CYBA Cytochrome b-245 light chain, Sus scrofa [A0A287BG06]

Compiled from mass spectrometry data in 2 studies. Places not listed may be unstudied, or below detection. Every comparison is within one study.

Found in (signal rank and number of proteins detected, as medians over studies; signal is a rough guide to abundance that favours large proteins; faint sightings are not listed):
- cecum; no. 880 of 3500 (1 study)
- distal colon; no. 980 of 3200 (1 study)
- jejunum; no. 1700 of 3500 (1 study)
- lung; no. 3800 of 6100 (1 study)